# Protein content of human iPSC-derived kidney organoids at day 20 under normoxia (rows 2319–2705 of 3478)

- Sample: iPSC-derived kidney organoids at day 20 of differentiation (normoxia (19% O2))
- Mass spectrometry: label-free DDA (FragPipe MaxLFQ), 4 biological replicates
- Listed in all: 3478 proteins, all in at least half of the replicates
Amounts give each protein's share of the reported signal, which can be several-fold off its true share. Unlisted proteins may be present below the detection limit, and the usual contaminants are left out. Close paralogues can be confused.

2319. CAB39L — 42 ppm
2320. MPDU1 — 42 ppm
2321. ZNF362 — 42 ppm
2322. RSF1 — 42 ppm
2323. POGLUT3 — 42 ppm
2324. EPS8L2 — 42 ppm
2325. DDX18 — 42 ppm
2326. NUBP2 — 42 ppm
2327. LUC7L — 42 ppm
2328. NOL9 — 42 ppm
2329. ASRGL1 — 42 ppm
2330. MECP2 — 42 ppm
2331. SCUBE3 — 42 ppm
2332. SYAP1 — 42 ppm
2333. PLAA — 42 ppm
2334. OGT — 42 ppm
2335. RFC2 — 42 ppm
2336. AFDN — 42 ppm
2337. GTF3C3 — 42 ppm
2338. FBLIM1 — 42 ppm
2339. SCCPDH — 42 ppm
2340. PPP1R10 — 42 ppm
2341. LARP4B — 42 ppm
2342. UBA6 — 42 ppm
2343. CHMP3 — 42 ppm
2344. COL5A1 — 42 ppm
2345. OSTF1 — 41 ppm
2346. WAPL — 41 ppm
2347. SDC3 — 41 ppm
2348. GUK1 — 41 ppm
2349. GGT1 — 41 ppm
2350. LMCD1 — 41 ppm
2351. VPS28 — 41 ppm
2352. ISY1 — 41 ppm
2353. CARMIL1 — 41 ppm
2354. PPIP5K2 — 41 ppm
2355. CYB5R1 — 41 ppm
2356. LRRC57 — 41 ppm
2357. NDUFA13 — 41 ppm
2358. NLN — 41 ppm
2359. LSAMP — 41 ppm
2360. RECQL — 41 ppm
2361. IFI16 — 41 ppm
2362. GRWD1 — 41 ppm
2363. SCAMP2 — 41 ppm
2364. CUBN — 41 ppm
2365. TATDN1 — 41 ppm
2366. MRPL50 — 41 ppm
2367. SEC11A — 41 ppm
2368. KRT7 — 41 ppm
2369. TYMS — 41 ppm
2370. MVD — 41 ppm
2371. KRAS — 41 ppm
2372. CSDE1 — 41 ppm
2373. DCTN4 — 41 ppm
2374. RNASEH2C — 41 ppm
2375. YY1 — 41 ppm
2376. CASP3 — 41 ppm
2377. MAP7D1 — 41 ppm
2378. LSS — 41 ppm
2379. GCAT — 40 ppm
2380. RAP1GDS1 — 40 ppm
2381. SLK — 40 ppm
2382. STUB1 — 40 ppm
2383. CELF1 — 40 ppm
2384. EMC7 — 40 ppm
2385. LSM1 — 40 ppm
2386. EPPK1 — 40 ppm
2387. CDS2 — 40 ppm
2388. TRIM25 — 40 ppm
2389. NFYC — 40 ppm
2390. TMEM119 — 40 ppm
2391. EPS8L1 — 40 ppm
2392. MYOF — 40 ppm
2393. EIF2A — 40 ppm
2394. ARFGAP1 — 40 ppm
2395. MRPL41 — 40 ppm
2396. RBM15B — 40 ppm
2397. CDKN1C — 40 ppm
2398. SELENOO — 40 ppm
2399. SMCHD1 — 40 ppm
2400. CNOT9 — 40 ppm
2401. ISCA2 — 40 ppm
2402. EMC10 — 40 ppm
2403. PLPP3 — 39 ppm
2404. TRIM24 — 39 ppm
2405. PACSIN3 — 39 ppm
2406. ATP6V1D — 39 ppm
2407. CASK — 39 ppm
2408. FNTA — 39 ppm
2409. NDUFC2 — 39 ppm
2410. GOLM1 — 39 ppm
2411. CRMP1 — 39 ppm
2412. DNASE2 — 39 ppm
2413. TRMT2B — 39 ppm
2414. ETHE1 — 39 ppm
2415. MDC1 — 39 ppm
2416. P3H3 — 39 ppm
2417. MBD2 — 39 ppm
2418. SPON1 — 39 ppm
2419. PPP1R2 — 39 ppm
2420. ARHGEF2 — 39 ppm
2421. CHMP2A — 39 ppm
2422. SEC63 — 39 ppm
2423. CRTAP — 39 ppm
2424. SMARCD2 — 39 ppm
2425. SP1 — 39 ppm
2426. ERLIN1 — 39 ppm
2427. EMILIN3 — 39 ppm
2428. SCAF8 — 39 ppm
2429. BPTF — 39 ppm
2430. DDX19A — 39 ppm
2431. GTF3C1 — 39 ppm
2432. NCK2 — 39 ppm
2433. SRR — 39 ppm
2434. ECHDC3 — 39 ppm
2435. ME2 — 38 ppm
2436. WASHC2A — 38 ppm
2437. PRTFDC1 — 38 ppm
2438. SCAF11 — 38 ppm
2439. RCOR1 — 38 ppm
2440. RCOR3 — 38 ppm
2441. GMDS — 38 ppm
2442. GLUL — 38 ppm
2443. PUDP — 38 ppm
2444. MAPK14 — 38 ppm
2445. NSDHL — 38 ppm
2446. GSTZ1 — 38 ppm
2447. ATRX — 38 ppm
2448. PAK4 — 38 ppm
2449. PIP4K2B — 38 ppm
2450. ECPAS — 38 ppm
2451. ILVBL — 38 ppm
2452. RABL6 — 38 ppm
2453. SS18 — 38 ppm
2454. RAB23 — 38 ppm
2455. RBM12B — 38 ppm
2456. ITM2C — 38 ppm
2457. STAM2 — 38 ppm
2458. TIMM50 — 38 ppm
2459. SH3GLB1 — 38 ppm
2460. FKBP8 — 38 ppm
2461. TRIOBP — 38 ppm
2462. CUL1 — 38 ppm
2463. THOC2 — 38 ppm
2464. FAM169A — 37 ppm
2465. EFHD2 — 37 ppm
2466. THOC6 — 37 ppm
2467. NDUFAF4 — 37 ppm
2468. TACO1 — 37 ppm
2469. PDE12 — 37 ppm
2470. IDE — 37 ppm
2471. UBE3A — 37 ppm
2472. COIL — 37 ppm
2473. GAMT — 37 ppm
2474. GPALPP1 — 37 ppm
2475. VWA1 — 37 ppm
2476. RAB8B — 37 ppm
2477. PAWR — 37 ppm
2478. P3H4 — 37 ppm
2479. LGALSL — 37 ppm
2480. GATAD2A — 37 ppm
2481. KIF2A — 37 ppm
2482. ARID1B — 37 ppm
2483. DHRS7 — 37 ppm
2484. CDC42BPB — 37 ppm
2485. GMPR2 — 37 ppm
2486. H6PD — 37 ppm
2487. USP48 — 37 ppm
2488. ANKFY1 — 37 ppm
2489. NHEJ1 — 37 ppm
2490. HIKESHI — 37 ppm
2491. BRD2 — 37 ppm
2492. SH3PXD2B — 37 ppm
2493. ZNF22 — 37 ppm
2494. PAPSS2 — 37 ppm
2495. COA5 — 37 ppm
2496. ATP6AP2 — 37 ppm
2497. TBC1D13 — 37 ppm
2498. SEPTIN5 — 37 ppm
2499. STX4 — 37 ppm
2500. SLTM — 37 ppm
2501. PMPCB — 37 ppm
2502. AP3D1 — 37 ppm
2503. RPL36AL — 37 ppm
2504. HSD17B4 — 37 ppm
2505. RAB3D — 37 ppm
2506. MYO1B — 36 ppm
2507. THAP11 — 36 ppm
2508. MRPL23 — 36 ppm
2509. PXN — 36 ppm
2510. TAF10 — 36 ppm
2511. YES1 — 36 ppm
2512. TOMM70 — 36 ppm
2513. TLN2 — 36 ppm
2514. KMT2A — 36 ppm
2515. PCK2 — 36 ppm
2516. NUP93 — 36 ppm
2517. WDFY1 — 36 ppm
2518. DPH5 — 36 ppm
2519. DPY30 — 36 ppm
2520. IRF3 — 36 ppm
2521. PURB — 36 ppm
2522. ZNF148 — 36 ppm
2523. PTPRO — 36 ppm
2524. DNAJC17 — 36 ppm
2525. NDUFA6 — 36 ppm
2526. SIAE — 36 ppm
2527. FNBP1L — 36 ppm
2528. PPIE — 36 ppm
2529. RFC3 — 36 ppm
2530. CBX2 — 36 ppm
2531. PYCR3 — 36 ppm
2532. EXOSC5 — 36 ppm
2533. NOP2 — 36 ppm
2534. GNG5 — 36 ppm
2535. MT1H — 36 ppm
2536. TTC9C — 36 ppm
2537. S100A4 — 35 ppm
2538. CTCF — 35 ppm
2539. PPP6R3 — 35 ppm
2540. CRB2 — 35 ppm
2541. THOC3 — 35 ppm
2542. BABAM2 — 35 ppm
2543. SEC16A — 35 ppm
2544. RABGEF1 — 35 ppm
2545. ITGA5 — 35 ppm
2546. SULT1A1 — 35 ppm
2547. DIS3 — 35 ppm
2548. MLLT11 — 35 ppm
2549. DAXX — 35 ppm
2550. CTR9 — 35 ppm
2551. ZNF687 — 35 ppm
2552. DHX36 — 35 ppm
2553. TSPAN3 — 35 ppm
2554. AP3B1 — 35 ppm
2555. PRPF3 — 35 ppm
2556. TSC22D4 — 35 ppm
2557. TRIP11 — 35 ppm
2558. MRPS31 — 35 ppm
2559. TIMM8B — 35 ppm
2560. OXR1 — 35 ppm
2561. BID — 35 ppm
2562. AKT1S1 — 35 ppm
2563. GUSB — 35 ppm
2564. ATG4B — 35 ppm
2565. SORBS3 — 35 ppm
2566. NRBP1 — 34 ppm
2567. FYTTD1 — 34 ppm
2568. BCAT1 — 34 ppm
2569. SPART — 34 ppm
2570. OSBP — 34 ppm
2571. RSRC2 — 34 ppm
2572. MRPS6 — 34 ppm
2573. RANGAP1 — 34 ppm
2574. MRPL40 — 34 ppm
2575. TBC1D2 — 34 ppm
2576. CRTC1 — 34 ppm
2577. ARHGAP17 — 34 ppm
2578. SP3 — 34 ppm
2579. FAM32A — 34 ppm
2580. POLR1D — 34 ppm
2581. ARFGAP3 — 34 ppm
2582. SKIC2 — 34 ppm
2583. MPI — 34 ppm
2584. PALM2AKAP2 — 34 ppm
2585. THSD4 — 34 ppm
2586. DIDO1 — 34 ppm
2587. RFC1 — 34 ppm
2588. RHOT2 — 34 ppm
2589. PIP4K2A — 34 ppm
2590. UPF2 — 34 ppm
2591. LARP7 — 34 ppm
2592. OCIAD2 — 34 ppm
2593. EXOSC8 — 34 ppm
2594. PYCR2 — 34 ppm
2595. SDC2 — 34 ppm
2596. UBA5 — 34 ppm
2597. GALC — 34 ppm
2598. HDHD2 — 34 ppm
2599. NUDT2 — 34 ppm
2600. PTGIS — 34 ppm
2601. CUL4B — 34 ppm
2602. ABAT — 34 ppm
2603. MRPL53 — 34 ppm
2604. VGLL4 — 34 ppm
2605. SMAD4 — 34 ppm
2606. CORO1A — 34 ppm
2607. CDC34 — 34 ppm
2608. KAT7 — 34 ppm
2609. CDH6 — 34 ppm
2610. ZMYND8 — 33 ppm
2611. MYBBP1A — 33 ppm
2612. TAB1 — 33 ppm
2613. MYO18A — 33 ppm
2614. NDUFA11 — 33 ppm
2615. MEX3A — 33 ppm
2616. ATAD3A — 33 ppm
2617. NCAPD2 — 33 ppm
2618. NT5C2 — 33 ppm
2619. CDC73 — 33 ppm
2620. EHMT1 — 33 ppm
2621. SRP19 — 33 ppm
2622. ZPR1 — 33 ppm
2623. SCYL1 — 33 ppm
2624. MGST1 — 33 ppm
2625. NCOR1 — 33 ppm
2626. TIMM44 — 33 ppm
2627. MYH14 — 33 ppm
2628. NUP153 — 33 ppm
2629. METTL26 — 33 ppm
2630. CSPG4 — 33 ppm
2631. MAPK8IP3 — 33 ppm
2632. CYTH2 — 33 ppm
2633. OGDH — 33 ppm
2634. GOLGB1 — 33 ppm
2635. AKR1C3 — 33 ppm
2636. RBM5 — 33 ppm
2637. CAND2 — 33 ppm
2638. ERCC2 — 33 ppm
2639. RCN3 — 33 ppm
2640. ZCCHC8 — 33 ppm
2641. ZSCAN18 — 33 ppm
2642. GNPNAT1 — 33 ppm
2643. COPG2 — 33 ppm
2644. VIRMA — 33 ppm
2645. NAA10 — 33 ppm
2646. SRP54 — 33 ppm
2647. UBE2L6 — 33 ppm
2648. ARID2 — 33 ppm
2649. FUCA1 — 33 ppm
2650. PRKAB1 — 32 ppm
2651. EBNA1BP2 — 32 ppm
2652. SPC24 — 32 ppm
2653. PDHX — 32 ppm
2654. CSTF2T — 32 ppm
2655. NRF1 — 32 ppm
2656. PHC1 — 32 ppm
2657. JAGN1 — 32 ppm
2658. ALPL — 32 ppm
2659. RBM33 — 32 ppm
2660. DDX50 — 32 ppm
2661. EXOC4 — 32 ppm
2662. SCFD1 — 32 ppm
2663. NOMO3 — 32 ppm
2664. ARL6IP1 — 32 ppm
2665. AARSD1 — 32 ppm
2666. ARL1 — 32 ppm
2667. LCMT1 — 32 ppm
2668. GOLIM4 — 32 ppm
2669. AMACR — 32 ppm
2670. CREBBP — 32 ppm
2671. PRKAG1 — 32 ppm
2672. WASL — 32 ppm
2673. NAPG — 32 ppm
2674. NUDT16 — 32 ppm
2675. MPG — 32 ppm
2676. OXCT1 — 32 ppm
2677. GCHFR — 32 ppm
2678. SYF2 — 32 ppm
2679. STAT3 — 32 ppm
2680. HTRA1 — 32 ppm
2681. HSPA14 — 32 ppm
2682. P4HA2 — 32 ppm
2683. PPP3CA — 32 ppm
2684. TRIP10 — 32 ppm
2685. ZW10 — 32 ppm
2686. UTP14A — 32 ppm
2687. MPZL1 — 32 ppm
2688. NDRG3 — 31 ppm
2689. LIN28A — 31 ppm
2690. RPL26L1 — 31 ppm
2691. TRIM33 — 31 ppm
2692. TOMM7 — 31 ppm
2693. RRAGB — 31 ppm
2694. C5orf24 — 31 ppm
2695. AHCTF1 — 31 ppm
2696. PHLDB2 — 31 ppm
2697. EXOSC10 — 31 ppm
2698. POLB — 31 ppm
2699. MFGE8 — 31 ppm
2700. PMM2 — 31 ppm
2701. GPC1 — 31 ppm
2702. SHC1 — 31 ppm
2703. ATP6V1C1 — 31 ppm
2704. RBM4B — 31 ppm
2705. HOMER3 — 31 ppm